## Q3KR64 – Uncharacterized protein CXorf49 homolog, Rattus norvegicus

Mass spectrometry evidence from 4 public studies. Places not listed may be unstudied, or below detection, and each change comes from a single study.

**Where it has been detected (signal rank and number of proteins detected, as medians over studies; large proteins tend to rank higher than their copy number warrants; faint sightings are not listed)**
- spermatocytes  no. 590 of 4300 (1 study)
- spermatids  no. 590 of 4200 (1 study)
- testis  no. 1900 of 2900 (3 studies, 1500 to 2900)

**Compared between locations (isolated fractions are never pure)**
- Rattus norvegicus | testis vs liver, both fresh frozen | quantified only in testis frozen (n=4)
- Rattus norvegicus | testis vs kidney | quantified only in testis (n=4)